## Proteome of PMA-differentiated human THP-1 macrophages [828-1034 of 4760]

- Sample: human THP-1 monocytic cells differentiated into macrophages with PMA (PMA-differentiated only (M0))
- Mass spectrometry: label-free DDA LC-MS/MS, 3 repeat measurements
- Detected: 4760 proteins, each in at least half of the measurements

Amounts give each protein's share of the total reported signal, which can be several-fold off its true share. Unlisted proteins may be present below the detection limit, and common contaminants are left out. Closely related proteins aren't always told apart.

| Gene | Description | Amount (%) |
| --- | --- | --- |
| IPO9 | Importin-9 | 0.016 |
| ANXA7 | Annexin A7 | 0.016 |
| EIF2A | Eukaryotic translation initiation factor 2A | 0.016 |
| SDCBP | Syntenin-1 | 0.016 |
| SEC22B | Vesicle-trafficking protein SEC22b | 0.016 |
| SH3BP1 | SH3 domain-binding protein 1 | 0.015 |
| ARF4 | ADP-ribosylation factor 4 | 0.015 |
| CDK6 | Cyclin-dependent kinase 6 | 0.015 |
| SEC16A | Protein transport protein Sec16A | 0.015 |
| H2AC21 | Histone H2A type 2-B | 0.015 |
| KTN1 | Kinectin | 0.015 |
| IFIT1 | Antiviral innate immune response effector IFIT1 | 0.015 |
| STRAP | Serine-threonine kinase receptor-associated protein | 0.015 |
| METAP1 | Methionine aminopeptidase 1 | 0.015 |
| GLRX3 | Glutaredoxin-3 | 0.015 |
| RAP1GDS1 | Rap1 GTPase-GDP dissociation stimulator 1 | 0.015 |
| PYGB | Glycogen phosphorylase, brain form | 0.015 |
| EIF4E | Eukaryotic translation initiation factor 4E | 0.015 |
| SARNP | SAP domain-containing ribonucleoprotein | 0.015 |
| PHB2 | Prohibitin-2 | 0.015 |
| API5 | Apoptosis inhibitor 5 | 0.015 |
| TXNDC12 | Thioredoxin domain-containing protein 12 | 0.015 |
| DDT | D-dopachrome decarboxylase | 0.015 |
| NSUN2 | RNA cytosine C(5)-methyltransferase NSUN2 | 0.015 |
| HARS1 | Histidine--tRNA ligase, cytoplasmic | 0.015 |
| PSIP1 | PC4 and SFRS1-interacting protein | 0.015 |
| TCERG1 | Transcription elongation regulator 1 | 0.015 |
| EIF2AK2 | Interferon-induced, double-stranded RNA-activated protein kinase | 0.015 |
| SNRPA | U1 small nuclear ribonucleoprotein A | 0.015 |
| SUGT1 | Protein SGT1 homolog | 0.015 |
| HPRT1 | Hypoxanthine-guanine phosphoribosyltransferase | 0.015 |
| VAV1 | Proto-oncogene vav | 0.015 |
| SUCLA2 | Succinate--CoA ligase [ADP-forming] subunit beta, mitochondrial | 0.015 |
| AP3B1 | AP-3 complex subunit beta-1 | 0.015 |
| AIMP1 | Aminoacyl tRNA synthase complex-interacting multifunctional protein 1 | 0.015 |
| MMP14 | Matrix metalloproteinase-14 | 0.015 |
| PAFAH1B1 | Platelet-activating factor acetylhydrolase IB subunit beta | 0.015 |
| B2M | Beta-2-microglobulin | 0.015 |
| SF3A3 | Splicing factor 3A subunit 3 | 0.015 |
| APOBR | Apolipoprotein B receptor | 0.015 |
| MLEC | Malectin | 0.015 |
| EWSR1 | RNA-binding protein EWS | 0.015 |
| TMT1B | Thiol S-methyltransferase TMT1B | 0.015 |
| PSMD4 | 26S proteasome non-ATPase regulatory subunit 4 | 0.015 |
| PRPF40A | Pre-mRNA-processing factor 40 homolog A | 0.015 |
| CBR1 | Carbonyl reductase [NADPH] 1 | 0.015 |
| PLAUR | Urokinase plasminogen activator surface receptor | 0.015 |
| SRPRB | Signal recognition particle receptor subunit beta | 0.014 |
| DCPS | m7GpppX diphosphatase | 0.014 |
| ENSA | Alpha-endosulfine | 0.014 |
| SAE1 | SUMO-activating enzyme subunit 1 | 0.014 |
| COX5A | Cytochrome c oxidase subunit 5A, mitochondrial | 0.014 |
| HDAC1 | Histone deacetylase 1 | 0.014 |
| ME2 | NAD-dependent malic enzyme, mitochondrial | 0.014 |
| SMC1A | Structural maintenance of chromosomes protein 1A | 0.014 |
| NOP56 | Nucleolar protein 56 | 0.014 |
| P3H1 | Prolyl 3-hydroxylase 1 | 0.014 |
| ADSS2 | Adenylosuccinate synthetase isozyme 2 | 0.014 |
| LAMP2 | Lysosome-associated membrane glycoprotein 2 | 0.014 |
| GSPT1 | Eukaryotic peptide chain release factor GTP-binding subunit ERF3A | 0.014 |
| NLN | Neurolysin, mitochondrial | 0.014 |
| DUT | Deoxyuridine 5'-triphosphate nucleotidohydrolase, mitochondrial | 0.014 |
| ISG15 | Ubiquitin-like protein ISG15 | 0.014 |
| ATP5F1D | ATP synthase F(1) complex subunit delta, mitochondrial | 0.014 |
| GNPDA1 | Glucosamine-6-phosphate deaminase 1 | 0.014 |
| AHSA1 | Activator of 90 kDa heat shock protein ATPase homolog 1 | 0.014 |
| CYC1 | Cytochrome c1, heme protein, mitochondrial | 0.014 |
| IGF2R | Cation-independent mannose-6-phosphate receptor | 0.014 |
| SRP72 | Signal recognition particle subunit SRP72 | 0.014 |
| COLGALT1 | Procollagen galactosyltransferase 1 | 0.014 |
| SKP1 | S-phase kinase-associated protein 1 | 0.014 |
| EIF1AY | Eukaryotic translation initiation factor 1A, Y-chromosomal | 0.014 |
| NAP1L4 | Nucleosome assembly protein 1-like 4 | 0.014 |
| ASS1 | Argininosuccinate synthase | 0.014 |
| SMC2 | Structural maintenance of chromosomes protein 2 | 0.014 |
| NUTF2 | Nuclear transport factor 2 | 0.014 |
| ELOB | Elongin-B | 0.014 |
| LUC7L2 | Putative RNA-binding protein Luc7-like 2 | 0.014 |
| TARDBP | TAR DNA-binding protein 43 | 0.014 |
| DPP3 | Dipeptidyl peptidase 3 | 0.014 |
| ABI1 | Abl interactor 1 | 0.014 |
| MMAB | Corrinoid adenosyltransferase MMAB | 0.014 |
| ATP5MG | ATP synthase F(0) complex subunit g, mitochondrial | 0.014 |
| DDX39B | Spliceosome RNA helicase DDX39B | 0.014 |
| PSMB3 | Proteasome subunit beta type-3 | 0.014 |
| SON | Protein SON | 0.014 |
| TOR1AIP1 | Torsin-1A-interacting protein 1 | 0.014 |
| PTMA | Prothymosin alpha | 0.014 |
| DYNLL1 | Dynein light chain 1, cytoplasmic | 0.014 |
| SEC61A1 | Protein transport protein Sec61 subunit alpha isoform 1 | 0.014 |
| VPS29 | Vacuolar protein sorting-associated protein 29 | 0.014 |
| FKBP3 | Peptidyl-prolyl cis-trans isomerase FKBP3 | 0.014 |
| ACSL1 | Long-chain-fatty-acid--CoA ligase 1 | 0.014 |
| IDH3A | Isocitrate dehydrogenase [NAD] subunit alpha, mitochondrial | 0.014 |
| SERPINB8 | Serpin B8 | 0.014 |
| ATL3 | Atlastin-3 | 0.014 |
| PDHA1 | Pyruvate dehydrogenase E1 component subunit alpha, somatic form, mitochondrial | 0.014 |
| EEA1 | Early endosome antigen 1 | 0.014 |
| LYN | Tyrosine-protein kinase Lyn | 0.014 |
| CHMP4B | Charged multivesicular body protein 4b | 0.014 |
| LYPLA1 | Acyl-protein thioesterase 1 | 0.013 |
| ICAM1 | Intercellular adhesion molecule 1 | 0.013 |
| MACF1 | Microtubule-actin cross-linking factor 1, isoforms 1/2/3/4/5 | 0.013 |
| PRKAR2A | cAMP-dependent protein kinase type II-alpha regulatory subunit | 0.013 |
| GFM1 | Elongation factor G, mitochondrial | 0.013 |
| UBE2L6 | Ubiquitin/ISG15-conjugating enzyme E2 L6 | 0.013 |
| DDX42 | ATP-dependent RNA helicase DDX42 | 0.013 |
| TMED9 | Transmembrane emp24 domain-containing protein 9 | 0.013 |
| CHORDC1 | Cysteine and histidine-rich domain-containing protein 1 | 0.013 |
| RAB3GAP2 | Rab3 GTPase-activating protein non-catalytic subunit | 0.013 |
| EIF4EBP1 | Eukaryotic translation initiation factor 4E-binding protein 1 | 0.013 |
| RBM39 | RNA-binding protein 39 | 0.013 |
| HADH | Hydroxyacyl-coenzyme A dehydrogenase, mitochondrial | 0.013 |
| EIF3G | Eukaryotic translation initiation factor 3 subunit G | 0.013 |
| RRBP1 | Ribosome-binding protein 1 | 0.013 |
| BTF3L4 | Transcription factor BTF3 homolog 4 | 0.013 |
| HEXB | Beta-hexosaminidase subunit beta | 0.013 |
| NUCKS1 | Nuclear ubiquitous casein and cyclin-dependent kinase substrate 1 | 0.013 |
| NOP58 | Nucleolar protein 58 | 0.013 |
| HPCAL1 | Hippocalcin-like protein 1 | 0.013 |
| DKC1 | H/ACA ribonucleoprotein complex subunit DKC1 | 0.013 |
| HNRNPA0 | Heterogeneous nuclear ribonucleoprotein A0 | 0.013 |
| RBM3 | RNA-binding protein 3 | 0.013 |
| NDUFAB1 | Acyl carrier protein, mitochondrial | 0.013 |
| CBL | E3 ubiquitin-protein ligase CBL | 0.013 |
| RBM4 | RNA-binding protein 4 | 0.013 |
| HCCS | Holocytochrome c-type synthase | 0.013 |
| ZC3HAV1 | Zinc finger CCCH-type antiviral protein 1 | 0.013 |
| LIMS1 | LIM and senescent cell antigen-like-containing domain protein 1 | 0.013 |
| HLA-C | HLA class I histocompatibility antigen, C alpha chain | 0.013 |
| GRK2 | Beta-adrenergic receptor kinase 1 | 0.013 |
| TFG | Protein TFG | 0.013 |
| AIP | AH receptor-interacting protein | 0.013 |
| PITPNB | Phosphatidylinositol transfer protein beta isoform | 0.013 |
| TECR | Very-long-chain enoyl-CoA reductase | 0.013 |
| RDX | Radixin | 0.013 |
| SRP68 | Signal recognition particle subunit SRP68 | 0.013 |
| EIF4B | Eukaryotic translation initiation factor 4B | 0.013 |
| H1-10 | Histone H1.10 | 0.013 |
| TAPBP | Tapasin | 0.013 |
| PTPN12 | Tyrosine-protein phosphatase non-receptor type 12 | 0.013 |
| ACAT2 | Acetyl-CoA acetyltransferase, cytosolic | 0.013 |
| SMC3 | Structural maintenance of chromosomes protein 3 | 0.013 |
| EIF3H | Eukaryotic translation initiation factor 3 subunit H | 0.013 |
| PTPRE | Receptor-type tyrosine-protein phosphatase epsilon | 0.013 |
| OSGEP | tRNA N6-adenosine threonylcarbamoyltransferase | 0.013 |
| ALCAM | CD166 antigen | 0.013 |
| CPSF6 | Cleavage and polyadenylation specificity factor subunit 6 | 0.012 |
| CCAR1 | Cell division cycle and apoptosis regulator protein 1 | 0.012 |
| CNP | 2',3'-cyclic-nucleotide 3'-phosphodiesterase | 0.012 |
| CDY2A | Testis-specific chromodomain protein Y 2 | 0.012 |
| TMX1 | Thioredoxin-related transmembrane protein 1 | 0.012 |
| PNPT1 | Polyribonucleotide nucleotidyltransferase 1, mitochondrial | 0.012 |
| RAB6A | Ras-related protein Rab-6A | 0.012 |
| DLST | Dihydrolipoyllysine-residue succinyltransferase component of 2-oxoglutarate dehydrogenase complex, mitochondrial | 0.012 |
| LBR | Delta(14)-sterol reductase LBR | 0.012 |
| KYAT3 | Kynurenine--oxoglutarate transaminase 3 | 0.012 |
| FARSA | Phenylalanine--tRNA ligase alpha subunit | 0.012 |
| SEC23B | Protein transport protein Sec23B | 0.012 |
| BID | BH3-interacting domain death agonist | 0.012 |
| PPCS | Phosphopantothenate--cysteine ligase | 0.012 |
| SEC31A | Protein transport protein Sec31A | 0.012 |
| PDLIM5 | PDZ and LIM domain protein 5 | 0.012 |
| PPM1G | Protein phosphatase 1G | 0.012 |
| NIBAN2 | Protein Niban 2 | 0.012 |
| EDC4 | Enhancer of mRNA-decapping protein 4 | 0.012 |
| BTF3 | Transcription factor BTF3 | 0.012 |
| SRSF9 | Serine/arginine-rich splicing factor 9 | 0.012 |
| UBR4 | E3 ubiquitin-protein ligase UBR4 | 0.012 |
| BPNT1 | 3'(2'),5'-bisphosphate nucleotidase 1 | 0.012 |
| NUDT21 | Cleavage and polyadenylation specificity factor subunit 5 | 0.012 |
| SLC16A3 | Monocarboxylate transporter 4 | 0.012 |
| EIF5B | Eukaryotic translation initiation factor 5B | 0.012 |
| RBM8A | RNA-binding protein 8A | 0.012 |
| LACTB2 | Endoribonuclease LACTB2 | 0.012 |
| GNB2 | Guanine nucleotide-binding protein G(I)/G(S)/G(T) subunit beta-2 | 0.012 |
| VAMP8 | Vesicle-associated membrane protein 8 | 0.012 |
| CPT1A | Carnitine O-palmitoyltransferase 1, liver isoform | 0.012 |
| STAT3 | Signal transducer and activator of transcription 3 | 0.012 |
| SRSF5 | Serine/arginine-rich splicing factor 5 | 0.012 |
| PDLIM1 | PDZ and LIM domain protein 1 | 0.012 |
| SEPTIN7 | Septin-7 | 0.012 |
| AP2M1 | AP-2 complex subunit mu | 0.012 |
| SRRM1 | Serine/arginine repetitive matrix protein 1 | 0.012 |
| DPP7 | Dipeptidyl peptidase 2 | 0.012 |
| AP3D1 | AP-3 complex subunit delta-1 | 0.012 |
| KCTD12 | BTB/POZ domain-containing protein KCTD12 | 0.012 |
| VPS4B | Vacuolar protein sorting-associated protein 4B | 0.012 |
| MYOF | Myoferlin | 0.012 |
| MRE11 | Double-strand break repair protein MRE11 | 0.012 |
| BLVRA | Biliverdin reductase A | 0.012 |
| PCMT1 | Protein-L-isoaspartate(D-aspartate) O-methyltransferase | 0.012 |
| MTCH2 | Mitochondrial carrier homolog 2 | 0.012 |
| GSTM1 | Glutathione S-transferase Mu 1 | 0.012 |
| PSMB2 | Proteasome subunit beta type-2 | 0.012 |
| MYO6 | Unconventional myosin-VI | 0.012 |
| DNAJB11 | DnaJ homolog subfamily B member 11 | 0.012 |
| USP14 | Ubiquitin carboxyl-terminal hydrolase 14 | 0.012 |
| G3BP2 | Ras GTPase-activating protein-binding protein 2 | 0.012 |
| LARP1 | La-related protein 1 | 0.012 |
| DNAJC7 | DnaJ homolog subfamily C member 7 | 0.012 |
| UFC1 | Ubiquitin-fold modifier-conjugating enzyme 1 | 0.012 |
| RPS6KA1 | Ribosomal protein S6 kinase alpha-1 | 0.011 |
| MTSS1 | Protein MTSS 1 | 0.011 |
| CPT2 | Carnitine O-palmitoyltransferase 2, mitochondrial | 0.011 |
| USP15 | Ubiquitin carboxyl-terminal hydrolase 15 | 0.011 |
| VPS26A | Vacuolar protein sorting-associated protein 26A | 0.011 |